Albumin and globulin proteins in einkorn wheat flour grown at field site OLI (1 to 227 of 455)

Salt-soluble proteins (albumins and globulins) were extracted from whole-kernel flour of several einkorn (Triticum monococcum) varieties grown at one field location. Einkorn is a diploid wheat carrying only the A genome. This fraction holds the alpha-amylase/trypsin inhibitors (ATIs), which are linked to wheat sensitivity and baker's asthma, along with metabolic enzymes and defence proteins. Proteins were matched against a database pooling several Triticum species, so many names refer to orthologues from bread wheat, durum or Triticum urartu.

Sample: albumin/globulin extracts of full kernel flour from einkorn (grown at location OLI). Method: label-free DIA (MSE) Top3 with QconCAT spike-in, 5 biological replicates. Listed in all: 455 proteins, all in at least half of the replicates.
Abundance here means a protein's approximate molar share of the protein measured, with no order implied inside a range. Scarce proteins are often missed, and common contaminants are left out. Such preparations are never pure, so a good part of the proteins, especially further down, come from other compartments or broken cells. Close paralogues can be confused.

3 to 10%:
Symbol,Name
LOC123095638,Cupin type-1 domain-containing protein
LOC123184531,AAI domain-containing protein
LOC542896,Beta-amylase
TRIUR3_15929,Globulin-1 S allele

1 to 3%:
Id,Description
A0A3B6KG60,Non-specific lipid-transfer protein
A5A4L4,Avenin-like b6
ALP,ALP
B8YM21,Beta purothionin
Gbl1,Storage protein
Gsp-1A,Grain softness protein
Gsp1,GSP1
Gsp1A,Grain softness protein
LOC123095639,Cupin type-1 domain-containing protein
LOC123108206,rRNA N-glycosidase
LOC123148883,AAI domain-containing protein
LOC123150111,Peroxidase
P82900,Non-specific lipid-transfer protein 2G
P82901,Non-specific lipid-transfer protein 2P
Q4Z8L7,Class II chitinase
Q7X9M2,Beta-amylase
TRITD_5Av1G257530,Beta-amylase

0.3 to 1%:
Gene or accession,Protein name
A0A3B5YRG3,Dehydroascorbate reductase
A7XDG3,Gamma gliadin
Eti-Am1,Trypsin inhibitor
glu-3,LMW-GS
Gsp-1D,Grain softness protein
Gsp1B,Grain softness protein 1B
LOC123076946,SHSP domain-containing protein
LOC123081690,Cupin type-1 domain-containing protein
LOC123105370,Cupin type-1 domain-containing protein
LOC123122480,Secretory protein
LOC123176155,rRNA N-glycosidase
LOC123182352,Aldo_ket_red domain-containing protein
LOC123190733,Uncharacterized protein
LOC125537024,Globulin
LOC542887,Thaumatin-like protein
m-1,M-1
P27807,Histone H2B.1
PDI,Protein disulfide-isomerase
Pur-D1,Alpha 1 purothionin
Q9SQG4,PR-4
TRAES_3BF063200010CFD_c1,Core Histone H2A/H2B/H3 domain-containing protein
TRITD_1Av1G143760,Uncharacterized protein
TRITD_1Av1G179140,Histone H4
TRITD_2Av1G034290,Sod_Cu domain-containing protein
TRITD_2Av1G223060,Uncharacterized protein
TRITD_3Av1G277510,Peroxidase
TRITD_4Av1G054470,Uncharacterized protein
TRITD_7Bv1G181250,Uncharacterized protein
TRIUR3_05089,Globulin-1 S allele
TRIUR3_24343,Protein disulfide-isomerase
TRIUR3_25662,Histone H4

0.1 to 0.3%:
Gene or accession,Name
35D7.3,Oleosin
A0A3B5Y3E4,Aldo_ket_red domain-containing protein
A0A3B6ER07,Peptidase A1 domain-containing protein
A0A3B6H789,Pectin acetylesterase
A0A3B6HP22,AAI domain-containing protein
A0A3B6K9Q1,5-methyltetrahydropteroyltriglutamate--homocysteine S-methyltransferase
A0A3B6KPH4,Dehydrin
A0A3B6N0E5,Glutathione S-transferase
A0A3B6QJN8,Ubiquitin-like domain-containing protein
A0A455QQ25,Alpha-gliadin
A0A4D6DJB4,Superoxide dismutase
A7LM55,Peptidyl-prolyl cis-trans isomerase
A7UME2,Xylanase inhibitor 725ACCN
B0FHC2,Puroindoline a
CAMPLR22A2D_LOCUS2891,Uncharacterized protein
E6Y2L2,Salt tolerant correlative protein
FBA11,Fructose-bisphosphate aldolase
G8CN59,Methanethiol oxidase
GAPC3,Glyceraldehyde-3-phosphate dehydrogenase
LOC100415869,Peroxiredoxin
LOC123045680,14-3-3 protein
LOC123052269,Nucleoside diphosphate kinase
LOC123059798,Uncharacterized protein
LOC123081580,Uncharacterized protein
LOC123081835,VOC domain-containing protein
LOC123084873,SMP domain-containing protein
LOC123085798,Cupin type-1 domain-containing protein
LOC123087893,Uncharacterized protein
LOC123093119,Cupin type-1 domain-containing protein
LOC123095072,AAI domain-containing protein
LOC123095636,Uncharacterized protein
LOC123097869,Histone H2A
LOC123098392,Cupin type-1 domain-containing protein
LOC123105870,Cupin type-1 domain-containing protein
LOC123106376,SMP domain-containing protein
LOC123107821,SMP domain-containing protein
LOC123108157,Phytocyanin domain-containing protein
LOC123111103,Aminotran_1_2 domain-containing protein
LOC123112375,Ubiquitin-like domain-containing protein
LOC123122378,Knot1 domain-containing protein
LOC123123158,Cupin type-1 domain-containing protein
LOC123124921,Uncharacterized protein
LOC123128089,60S ribosomal protein L12
LOC123128248,Nucleoside diphosphate kinase
LOC123132047,Endoglucanase
LOC123135098,Uncharacterized protein
LOC123143676,Uncharacterized protein
LOC123147162,Chitin-binding type-1 domain-containing protein
LOC123166568,FAS1 domain-containing protein
LOC123180370,Uncharacterized protein
LOC123181082,Malate dehydrogenase
LOC123187446,PH domain-containing protein
LOC123187684,"4-hydroxy-7-methoxy-3-oxo-3,4-dihydro-2H-1,4-benzoxazin-2-yl glucosidebeta-D-glucosidase"
LOC542830,Secretory protein
LOC542987,"Triosephosphate isomerase, cytosolic"
LOC732713,Histone H2A
P12783,"Phosphoglycerate kinase, cytosolic"
P20159,Defensin-like protein 2
PDF16,Defensin
Pinb,Puroindoline B
Q03968,"Late embryogenesis abundant protein, group 3"
Q94G97,Gamma-gliadin
T1M110,Histone domain-containing protein
T1MC80,NAC-A/B domain-containing protein
TRITD_1Av1G008410,Uncharacterized protein
TRITD_1Av1G143780,Uncharacterized protein
TRITD_1Av1G156270,Uncharacterized protein
TRITD_1Av1G205490,Uncharacterized protein
TRITD_1Bv1G001870,AAI domain-containing protein
TRITD_1Bv1G100840,Ldh_1_C domain-containing protein
TRITD_1Bv1G135980,Uncharacterized protein
TRITD_2Av1G043630,Thioredoxin domain-containing protein
TRITD_2Av1G053920,Sucrose synthase
TRITD_2Av1G177620,Uncharacterized protein
TRITD_2Av1G248570,Uncharacterized protein
TRITD_2Av1G267810,F-box domain-containing protein
TRITD_2Bv1G025720,Elongation factor 1-alpha
TRITD_2Bv1G065410,Sucrose synthase
TRITD_2Bv1G089680,Beta-amylase
TRITD_2Bv1G136960,40S ribosomal protein S8
TRITD_3Av1G033320,KH type-2 domain-containing protein
TRITD_3Av1G154710,Tr-type G domain-containing protein
TRITD_3Av1G161850,Uncharacterized protein
TRITD_3Av1G230710,Fructose-bisphosphate aldolase
TRITD_3Av1G277270,Peroxidase
TRITD_3Bv1G023780,Uncharacterized protein
TRITD_4Av1G045640,Uncharacterized protein
TRITD_4Av1G050690,Tr-type G domain-containing protein
TRITD_4Av1G125870,Uncharacterized protein
TRITD_4Av1G184810,Uncharacterized protein
TRITD_4Av1G240740,Enolase_C domain-containing protein
TRITD_4Bv1G004760,Uncharacterized protein
TRITD_4Bv1G016970,Histone H2B
TRITD_4Bv1G110140,Uncharacterized protein
TRITD_5Av1G005750,Uncharacterized protein
TRITD_5Av1G220580,H15 domain-containing protein
TRITD_5Bv1G218230,H15 domain-containing protein
TRITD_7Bv1G120760,Glyceraldehyde-3-phosphate dehydrogenase
TRITD_7Bv1G146550,Uncharacterized protein
TRITD_7Bv1G228880,Glyco_hydro_19_cat domain-containing protein
TRIUR3_11987,60S acidic ribosomal protein P1
TRIUR3_16233,"Alpha-1,4-glucan-protein synthase"
TRIUR3_17355,Uncharacterized protein
TRIUR3_17468,rRNA N-glycosidase
TRIUR3_18522,Glutathione S-transferase DHAR2
TRIUR3_30790,Histone H1
TRIUR3_32340,Luminal-binding protein 3
WDAI,Dimeric alpha amylase inhibitor
Wrab19,ABA-inducible protein WRAB1
Xip-III,Xylanase inhibitor XIP-III

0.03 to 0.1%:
Gene or accession,Protein
A0A3B5Y1F9,"Pyruvate, phosphate dikinase"
A0A3B5Y316,Non-specific lipid-transfer protein
A0A3B6HVU8,Non-specific lipid-transfer protein
A0A3B6KSH6,rRNA N-glycosidase
A0A3B6LDJ7,Thaumatin-like protein
A0A3B6RP99,Uncharacterized protein
B5A8A6,Glutaredoxin
J7HYG3,Gamma-gliadin
LEA5,LEA protein
LOC123045995,Glutaredoxin domain-containing protein
LOC123058513,Uncharacterized protein
LOC123074307,Uncharacterized protein
LOC123074592,Uncharacterized protein
LOC123081860,Gamma-interferon-inducible lysosomal thiol reductase
LOC123098890,AAI domain-containing protein
LOC123099243,Beta-amylase
LOC123105027,Beta-glucosidase
LOC123108154,Phytocyanin domain-containing protein
LOC123113181,Ribosomal_L18_c domain-containing protein
LOC123113644,Cupin type-1 domain-containing protein
LOC123137160,60S ribosomal protein L6
LOC123151325,SMP domain-containing protein
LOC123166928,Elongation factor 1-gamma 2
LOC123167245,Seed maturation protein
LOC123170103,BOWMAN_BIRK domain-containing protein
LOC123180304,Uncharacterized protein
LOC123182837,Uncharacterized protein
LOC123182954,ATP synthase subunit beta
NRX,Nucleoredoxin
P30569,EC protein I/II
P84963,Defensin Tk-AMP-D1
PDF26,Defensin
PER1,1-Cys peroxiredoxin PER1
TRITD_1Av1G028050,Uncharacterized protein
TRITD_1Av1G207570,Uncharacterized protein
TRITD_1Av1G218340,Uncharacterized protein
TRITD_1Bv1G048970,40S ribosomal protein S4
TRITD_1Bv1G162470,Uncharacterized protein
TRITD_1Bv1G181650,Thioredoxin
TRITD_1Bv1G217370,Ketol-acid reductoisomerase
TRITD_1Bv1G228610,Nucleoside diphosphate kinase
TRITD_2Av1G035490,EF1_GNE domain-containing protein
TRITD_2Av1G240910,Uncharacterized protein
TRITD_2Bv1G043230,Superoxide dismutase
TRITD_2Bv1G251130,Calreticulin
TRITD_3Av1G014740,14_3_3 domain-containing protein
TRITD_3Av1G031020,Histone H2A
TRITD_3Av1G175540,WD_REPEATS_REGION domain-containing protein
TRITD_3Av1G182520,Malic enzyme
TRITD_3Av1G191890,Aspartate aminotransferase
TRITD_3Bv1G187440,Uncharacterized protein
TRITD_4Av1G065600,Uncharacterized protein
TRITD_4Av1G193250,14_3_3 domain-containing protein
TRITD_4Bv1G206310,Beta-amylase
TRITD_5Av1G126090,Uncharacterized protein
TRITD_5Av1G192450,UTP--glucose-1-phosphate uridylyltransferase
TRITD_5Bv1G237300,Tr-type G domain-containing protein
TRITD_6Av1G214650,Uncharacterized protein
TRITD_6Av1G221580,Aconitate hydratase
TRITD_7Av1G031110,Profilin
TRITD_7Av1G131980,Glucose-1-phosphate adenylyltransferase
TRIUR3_01436,Calmodulin-related protein
TRIUR3_07685,Bifunctional inhibitor/plant lipid transfer protein/seed storage helical domain-containing protein
TRIUR3_08536,Seed biotin-containing protein SBP65
WCSP1,Cold shock protein-1

The most abundant proteins are globulin-type storage proteins, beta-amylases, non-specific lipid-transfer proteins, grain softness proteins and purothionins. The classic tetraploid and hexaploid wheat ATIs such as CM3 are not among the leading proteins, although some AAI-domain inhibitors are.